## Whole-cell proteome of Lacticaseibacillus rhamnosus CM MSU 529 grown in MRS batch culture, static and aerated growth pooled (1 to 251 of 1005)

Lacticaseibacillus rhamnosus CM MSU 529 is an oxygen-tolerant, homofermentative lactic acid bacterium isolated from the faeces of an infant. Cells were grown in MRS broth for 24 hours, either statically in sealed vials or with vigorous shaking in flasks, then harvested in late exponential phase. Whole-cell lysates were digested with trypsin and measured by label-free LC-MS/MS, and this list combines both growth conditions. Because the strain's own genome was not available, proteins were identified against the reference proteome of another L. rhamnosus strain, LRHMDP2.

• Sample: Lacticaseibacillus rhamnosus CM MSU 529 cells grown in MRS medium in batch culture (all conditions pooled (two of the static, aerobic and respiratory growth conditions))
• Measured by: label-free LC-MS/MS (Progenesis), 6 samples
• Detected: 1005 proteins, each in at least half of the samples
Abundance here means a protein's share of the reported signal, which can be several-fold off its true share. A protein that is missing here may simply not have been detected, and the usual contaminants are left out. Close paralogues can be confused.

Rank	Symbol	Protein	Abundance (%)	Seen in
1	groS	10 kDa chaperonin	5.4	6/6
2	LRHMDP2_2084	Uncharacterized protein	4.4	6/6
3	rplL	50S ribosomal protein L7/L12	3.8	6/6
4	LRHMDP2_279	Cold shock protein CspA	2.9	6/6
5	LRHMDP2_341	Uncharacterized protein	2.8	6/6
6	groL	60 kDa chaperonin	2.4	6/6
7	LRHMDP2_1015	DNA-binding protein HU	2.3	6/6
8	tuf	Elongation factor Tu	2.2	6/6
9	lacD	Tagatose 1,6-diphosphate aldolase	2.1	6/6
10	LRHMDP2_1423	Glyceraldehyde-3-phosphate dehydrogenase	1.8	6/6
11	eno	Enolase	1.7	6/6
12	rpsT	30S ribosomal protein S20	1.3	6/6
13	LRHMDP2_2035	Putative pheromone lipoprotein	1.2	6/6
14	rpsQ	30S ribosomal protein S17	1.1	6/6
15	tpiA	Triosephosphate isomerase	1.1	6/6
16	LRHMDP2_1703	Glycine cleavage system H protein	1	6/6
17	rplK	50S ribosomal protein L11	1	6/6
18	LRHMDP2_202	Fructose-bisphosphate aldolase class II	1	6/6
19	rpsJ	30S ribosomal protein S10	1	6/6
20	gpmA	2,3-bisphosphoglycerate-dependent phosphoglycerate mutase	0.98	6/6
21	pgk	Phosphoglycerate kinase	0.97	6/6
22	dnaK	Chaperone protein DnaK	0.91	6/6
23	rpsS	30S ribosomal protein S19	0.91	6/6
24	rpmG	50S ribosomal protein L33	0.9	6/6
25	rplE	50S ribosomal protein L5	0.9	6/6
26	LRHMDP2_16	2-hydroxy-6-oxo-6-phenylhexa-2,4-dienoate hydrolase	0.82	6/6
27	rpmC	50S ribosomal protein L29	0.8	6/6
28	rplA	50S ribosomal protein L1	0.77	6/6
29	LRHMDP2_1578	Cold shock protein CspA	0.77	6/6
30	LRHMDP2_1032	Pyruvate kinase	0.75	6/6
31	rpsH	30S ribosomal protein S8	0.72	6/6
32	LRHMDP2_482	Surface antigen	0.69	6/6
33	LRHMDP2_1039	LSU ribosomal protein L32p	0.69	6/6
34	rplD	50S ribosomal protein L4	0.67	6/6
35	rpsF	30S ribosomal protein S6	0.67	6/6
36	LRHMDP2_1173	Molecular chaperone (Small heat shock protein)	0.57	6/6
37	grpE	Protein GrpE	0.55	6/6
38	LRHMDP2_2568	Uncharacterized protein	0.55	6/6
39	rplR	50S ribosomal protein L18	0.54	6/6
40	ldh	L-lactate dehydrogenase	0.53	6/6
41	LRHMDP2_404	Phosphoglycolate phosphatase	0.53	6/6
42	rpmE2	50S ribosomal protein L31 type B	0.51	6/6
43	rpsG	30S ribosomal protein S7	0.51	6/6
44	rplQ	50S ribosomal protein L17	0.49	6/6
45	LRHMDP2_784	Uncharacterized protein	0.48	6/6
46	rplJ	50S ribosomal protein L10	0.48	6/6
47	LRHMDP2_2900	Pyrophosphate phospho-hydrolase	0.48	6/6
48	tig	Trigger factor	0.46	6/6
49	luxS	S-ribosylhomocysteine lyase	0.45	6/6
50	rplW	50S ribosomal protein L23	0.45	6/6
51	ftsZ	Cell division protein FtsZ	0.44	6/6
52	rplU	50S ribosomal protein L21	0.44	6/6
53	rpsL	30S ribosomal protein S12	0.43	6/6
54	tsf	Elongation factor Ts	0.42	6/6
55	rpmA	50S ribosomal protein L27	0.42	6/6
56	rplX	50S ribosomal protein L24	0.41	6/6
57	rplV	50S ribosomal protein L22	0.41	6/6
58	LRHMDP2_2213	Galactose mutarotase related enzyme	0.38	6/6
59	rpsB	30S ribosomal protein S2	0.37	6/6
60	rpmD	50S ribosomal protein L30	0.36	6/6
61	rpsI	30S ribosomal protein S9	0.35	6/6
62	LRHMDP2_2156	Peptidase C51 domain-containing protein	0.34	6/6
63	LRHMDP2_359	Methionine ABC transporter ATP-binding protein	0.34	6/6
64	rpsE	30S ribosomal protein S5	0.34	6/6
65	rplN	50S ribosomal protein L14	0.33	6/6
66	LRHMDP2_2564	Uncharacterized protein	0.33	6/6
67	rpsC	30S ribosomal protein S3	0.32	6/6
68	rpsM	30S ribosomal protein S13	0.31	6/6
69	rplO	50S ribosomal protein L15	0.31	6/6
70	rplM	50S ribosomal protein L13	0.3	6/6
71	clpP	ATP-dependent Clp protease proteolytic subunit	0.29	6/6
72	LRHMDP2_1018	SSU ribosomal protein S1p	0.29	6/6
73	LRHMDP2_1701	Uncharacterized protein	0.28	6/6
74	rpsD	30S ribosomal protein S4	0.26	6/6
75	LRHMDP2_663	Putative transcriptional regulator	0.26	6/6
76	adk	Adenylate kinase	0.26	6/6
77	acpP	Acyl carrier protein	0.25	6/6
78	dltC	D-alanyl carrier protein	0.25	6/6
79	atpC	ATP synthase epsilon chain	0.25	6/6
80	rpsO	30S ribosomal protein S15	0.25	6/6
81	greA	Transcription elongation factor GreA	0.24	6/6
82	LRHMDP2_2046	Alkyl hydroperoxide reductase C	0.24	6/6
83	rplC	50S ribosomal protein L3	0.24	6/6
84	LRHMDP2_187	Phosphoenolpyruvate-dihydroxyacetone phosphotransferase / ADP-binding subunit DhaL	0.24	6/6
85	LRHMDP2_420	Preprotein translocase subunit YajC	0.24	6/6
86	LRHMDP2_713	Nucleoid-associated protein LRHMDP2_713	0.23	6/6
87	fusA	Elongation factor G	0.23	6/6
88	LRHMDP2_1960	Uncharacterized protein	0.23	6/6
89	LRHMDP2_1903	Pyridoxamine 5-phosphate oxidase-related FMN-binding protein	0.23	6/6
90	xseB	Exodeoxyribonuclease 7 small subunit	0.22	6/6
91	LRHMDP2_2759		0.22	6/6
92	prsA	Foldase protein PrsA	0.22	6/6
93	LRHMDP2_2342	LysM domain-containing protein	0.22	6/6
94	LRHMDP2_2388	Uncharacterized protein	0.2	6/6
95	LRHMDP2_2812	Uncharacterized protein	0.19	6/6
96	LRHMDP2_2144	ThiJ/PfpI family protein	0.19	6/6
97	LRHMDP2_1442	Glycerol-3-phosphate ABC transporter periplasmic glycerol-3-phosphate-binding protein	0.19	6/6
98	LRHMDP2_1085	Dihydrolipoamide acetyltransferase component of pyruvate dehydrogenase complex	0.19	6/6
99	rpoA	DNA-directed RNA polymerase subunit alpha	0.19	6/6
100	gpsB	Cell cycle protein GpsB	0.18	6/6
101	LRHMDP2_1557	UTP--glucose-1-phosphate uridylyltransferase	0.18	6/6
102	rimP	Ribosome maturation factor RimP	0.17	6/6
103	LRHMDP2_2778	Uncharacterized protein	0.17	6/6
104	LRHMDP2_427	3-to-5 oligoribonuclease A	0.16	6/6
105	LRHMDP2_963	UPF0342 protein LRHMDP2_963	0.16	6/6
106	LRHMDP2_391	Thiol peroxidase Tpx-type	0.16	6/6
107	LRHMDP2_1465	Cation-transporting ATPase E1-E2 family	0.15	4/6
108	pgi	Glucose-6-phosphate isomerase	0.15	6/6
109	LRHMDP2_821	UPF0291 protein LRHMDP2_821	0.15	6/6
110	LRHMDP2_499	ATP-dependent protease ATP-binding subunit clpL	0.15	6/6
111	gatC	Aspartyl/glutamyl-tRNA(Asn/Gln) amidotransferase subunit C	0.15	6/6
112	LRHMDP2_1999	Aminopeptidase	0.15	6/6
113	rpoZ	DNA-directed RNA polymerase subunit omega	0.14	6/6
114	LRHMDP2_820	Uncharacterized protein	0.14	6/6
115	LRHMDP2_2560	Pyridoxine 5-phosphate oxidase V related favin-nucleotide-binding protein	0.14	6/6
116	LRHMDP2_1513	Uncharacterized protein	0.14	6/6
117	LRHMDP2_434	Dipeptidase	0.13	6/6
118	LRHMDP2_2527	Oxidoreductase of aldo/keto reductase family, subgroup 1	0.13	6/6
119	LRHMDP2_186	Phosphoenolpyruvate--glycerone phosphotransferase	0.13	6/6
120	atpD	ATP synthase subunit beta	0.13	6/6
121	rpsP	30S ribosomal protein S16	0.13	6/6
122	infA	Translation initiation factor IF-1	0.13	6/6
123	thrS	Threonine--tRNA ligase	0.12	6/6
124	LRHMDP2_2572	N-acetylglucosamine-6-phosphate deacetylase	0.12	6/6
125	pdhA	Pyruvate dehydrogenase E1 component subunit alpha	0.12	6/6
126	rpoY	DNA-directed RNA polymerase subunit epsilon	0.12	6/6
127	mreB	Cell shape-determining protein MreB	0.12	6/6
128	rplB	50S ribosomal protein L2	0.11	6/6
129	rplF	50S ribosomal protein L6	0.11	6/6
130	LRHMDP2_731	Tautomerase	0.11	6/6
131	frr	Ribosome-recycling factor	0.11	6/6
132	upp	Uracil phosphoribosyltransferase	0.11	6/6
133	glmM	Phosphoglucosamine mutase	0.11	6/6
134	atpH	ATP synthase subunit delta	0.11	6/6
135	LRHMDP2_1115	Cell division initiation protein DivIVA	0.11	6/6
136	rplI	50S ribosomal protein L9	0.11	6/6
137	LRHMDP2_1086	Pyruvate dehydrogenase E1 component beta subunit	0.11	6/6
138	LRHMDP2_2774	Phosphoglycerate mutase family protein	0.11	6/6
139	LRHMDP2_1011	Uncharacterized protein	0.11	6/6
140	LRHMDP2_1979	CsbD domain-containing protein	0.11	6/6
141	pcp	Pyrrolidone-carboxylate peptidase	0.11	6/6
142	LRHMDP2_400	Proline iminopeptidase	0.11	6/6
143	hpf	Ribosome hibernation promoting factor	0.11	6/6
144	LRHMDP2_385	Uncharacterized protein	0.11	6/6
145	LRHMDP2_1397	DUF4097 domain-containing protein	0.11	6/6
146	alaS	Alanine--tRNA ligase	0.11	6/6
147	murF	UDP-N-acetylmuramoyl-tripeptide--D-alanyl-D-alanine ligase	0.11	6/6
148	LRHMDP2_2612	ATP-dependent Clp protease ATP-binding subunit ClpA	0.11	6/6
149	LRHMDP2_2712	Adenosylcobalamin-dependent ribonucleoside-triphosphate reductase	0.11	6/6
150	ftsE	Cell division ATP-binding protein FtsE	0.1	6/6
151	LRHMDP2_2478	Cell envelope-associated transcriptional attenuator LytR-CpsA-Psr, subfamily F2	0.1	6/6
152	LRHMDP2_1450	Phosphate acetyltransferase	0.1	6/6
153	LRHMDP2_2372	Thioredoxin	0.1	6/6
154	atpF	ATP synthase subunit b	0.1	6/6
155	LRHMDP2_835	Oligopeptide ABC transporter periplasmic oligopeptide-binding protein OppA	0.1	6/6
156	LRHMDP2_2390	Proline dipeptidase	0.1	6/6
157	LRHMDP2_176	Spectinomycin 9-adenylyltransferase	0.1	5/6
158	LRHMDP2_662	Universal stress protein	0.099	6/6
159	glyS	Glycine--tRNA ligase beta subunit	0.098	6/6
160	LRHMDP2_2721	Succinate-semialdehyde dehydrogenase	0.098	6/6
161	LRHMDP2_800	Putative nucleic-acid-binding protein	0.097	6/6
162	mtlD	Mannitol-1-phosphate 5-dehydrogenase	0.094	6/6
163	LRHMDP2_1475	Probable transcriptional regulatory protein LRHMDP2_1475	0.094	6/6
164	LRHMDP2_1052	Uncharacterized protein	0.093	6/6
165	atpA	ATP synthase subunit alpha	0.093	6/6
166	LRHMDP2_2365	UPF0297 protein LRHMDP2_2365	0.093	6/6
167	LRHMDP2_1790	DrsE domain-containing protein	0.093	6/6
168	LRHMDP2_527	Oligopeptide ABC transporter periplasmic oligopeptide-binding protein OppA	0.093	6/6
169	LRHMDP2_1709	Iron-sulfur cluster assembly ATPase protein SufC	0.093	6/6
170	rpsR	30S ribosomal protein S18	0.092	6/6
171	LRHMDP2_2800	Blue copper oxidase CueO	0.091	6/6
172	LRHMDP2_31	Mannose-6-phosphate isomerase	0.088	6/6
173	LRHMDP2_241	Cysteine synthase	0.087	6/6
174	LRHMDP2_2453	Nitroreductase family protein	0.087	6/6
175	LRHMDP2_891	Uncharacterized protein	0.087	6/6
176	LRHMDP2_1928	Oxidoreductase	0.086	6/6
177	LRHMDP2_2532	Serine-type D-Ala-D-Ala carboxypeptidase	0.085	6/6
178	LRHMDP2_1980	Lactate 2-monooxygenase	0.085	6/6
179	guaB	Inosine-5-monophosphate dehydrogenase	0.084	6/6
180	LRHMDP2_1305	Alcohol dehydrogenase	0.082	6/6
181	LRHMDP2_2131	Beta sliding clamp	0.08	6/6
182	LRHMDP2_461	Lysozyme	0.079	6/6
183	rpoC	DNA-directed RNA polymerase subunit beta	0.078	6/6
184	LRHMDP2_2341	Uncharacterized protein	0.077	6/6
185	rpoE	Probable DNA-directed RNA polymerase subunit delta	0.077	6/6
186	gatB	Aspartyl/glutamyl-tRNA(Asn/Gln) amidotransferase subunit B	0.077	6/6
187	msrA	Peptide methionine sulfoxide reductase MsrA	0.076	6/6
188	pfkA	ATP-dependent 6-phosphofructokinase	0.076	6/6
189	LRHMDP2_2229	NAD-dependent protein deacetylase of SIR2 family	0.075	6/6
190	LRHMDP2_1084	Dihydrolipoyl dehydrogenase	0.075	6/6
191	sepF	Cell division protein SepF	0.073	6/6
192	LRHMDP2_889	Cell division protein FtsI	0.072	6/6
193	LRHMDP2_2885	Uncharacterized protein	0.072	6/6
194	LRHMDP2_455	Tyrosine-protein kinase CpsD	0.072	6/6
195	LRHMDP2_188	Phosphoenolpyruvate-dihydroxyacetone phosphotransferase / dihydroxyacetone binding subunit DhaK	0.072	6/6
196	LRHMDP2_2299	Esterase/lipase	0.071	6/6
197	LRHMDP2_879	Glutamine synthetase	0.071	6/6
198	LRHMDP2_2877	Lipoate--protein ligase	0.071	6/6
199	rpsK	30S ribosomal protein S11	0.071	6/6
200	LRHMDP2_1251	Uncharacterized protein	0.07	6/6
201	LRHMDP2_2272	Fructosamine kinase family protein	0.069	6/6
202	LRHMDP2_29	PTS system fructose-specific IIA/IIB/IIC component	0.069	6/6
203	def	Peptide deformylase	0.069	6/6
204	purA	Adenylosuccinate synthetase	0.069	6/6
205	LRHMDP2_907	DNA-binding heavy metal response regulator	0.067	6/6
206	LRHMDP2_672	TolA protein	0.067	6/6
207	LRHMDP2_707	Initiation-control protein YabA	0.067	6/6
208	LRHMDP2_751	Transamidase GatB domain protein	0.066	6/6
209	LRHMDP2_349	Phosphomethylpyrimidine kinase	0.065	6/6
210	LRHMDP2_868	Uncharacterized protein	0.064	6/6
211	gatA	Glutamyl-tRNA(Gln) amidotransferase subunit A	0.064	6/6
212	LRHMDP2_401	Uncharacterized protein	0.064	6/6
213	LRHMDP2_2780	Aryl-alcohol dehydrogenase related enzyme	0.063	6/6
214	LRHMDP2_882	Aluminum resistance protein	0.063	6/6
215	LRHMDP2_407	Ribonucleotide reduction protein NrdI	0.063	6/6
216	LRHMDP2_1981	Uncharacterized protein	0.062	6/6
217	LRHMDP2_1801	D-lactate dehydrogenase	0.062	6/6
218	glgA	Glycogen synthase	0.062	5/6
219	ychF	Ribosome-binding ATPase YchF	0.061	6/6
220	rplT	50S ribosomal protein L20	0.061	6/6
221	LRHMDP2_1706	Lipoprotein	0.061	6/6
222	LRHMDP2_17	Putative NAD(FAD)-dependent dehydrogenase	0.06	6/6
223	deoB	Phosphopentomutase	0.06	6/6
224	map	Methionine aminopeptidase	0.06	6/6
225	gltX	Glutamate--tRNA ligase	0.059	6/6
226	argG	Argininosuccinate synthase	0.058	6/6
227	LRHMDP2_716	Uncharacterized protein	0.058	6/6
228	LRHMDP2_285	Oxidoreductase aldo/keto reductase family	0.058	6/6
229	rplS	50S ribosomal protein L19	0.058	6/6
230	ftsH	ATP-dependent zinc metalloprotease FtsH	0.058	6/6
231	LRHMDP2_2770	Transcriptional regulator, GntR family domain / Aspartate aminotransferase	0.057	6/6
232	LRHMDP2_33	Galactosamine-6-phosphate isomerase	0.057	6/6
233	LRHMDP2_1731	Deoxyadenosine kinase / Deoxyguanosine kinase	0.057	6/6
234	LRHMDP2_1113	Cold shock protein CspG	0.057	6/6
235	LRHMDP2_1915	4-Hydroxy-2-oxoglutarate aldolase / 2-dehydro-3-deoxyphosphogluconate aldolase	0.056	6/6
236	LRHMDP2_2863	Flavodoxin	0.056	6/6
237	asnS	Asparagine--tRNA ligase	0.055	6/6
238	LRHMDP2_781	Cys-tRNA(Pro)/Cys-tRNA(Cys) deacylase	0.055	6/6
239	LRHMDP2_2409	Peptidyl-prolyl cis-trans isomerase	0.055	6/6
240	rpiA	Ribose-5-phosphate isomerase A	0.055	6/6
241	infC	Translation initiation factor IF-3	0.055	6/6
242	murI	Multifunctional fusion protein	0.054	6/6
243	LRHMDP2_1048	PTS system fructose-specific IIA/IIB/IIC component	0.054	6/6
244	LRHMDP2_1103	Uncharacterized protein	0.054	6/6
245	LRHMDP2_440	Proline iminopeptidase	0.054	6/6
246	LRHMDP2_2391	Catabolite control protein A	0.054	6/6
247	LRHMDP2_234	Aminopeptidase	0.053	6/6
248	clpB	Chaperone protein ClpB	0.053	6/6
249	LRHMDP2_408	Oxidoreductase of aldo/keto reductase family, subgroup 1	0.053	6/6
250	LRHMDP2_2263	Glycerol-3-phosphate ABC transporter periplasmic glycerol-3-phosphate-binding protein	0.053	6/6
251	LRHMDP2_2227	L-lactate dehydrogenase	0.052	6/6

The most abundant proteins are the GroES/GroEL chaperonin, ribosomal proteins, elongation factor Tu, the DNA-binding protein HU and glycolytic enzymes such as glyceraldehyde-3-phosphate dehydrogenase, enolase, triosephosphate isomerase and phosphoglycerate kinase, as expected for a fast-growing fermentative bacterium. Cold shock proteins and tagatose 1,6-diphosphate aldolase of the tagatose pathway also rank high, and L-lactate dehydrogenase is among the top fifty. Protein names follow the reference strain's annotation, so several abundant entries remain listed as uncharacterized.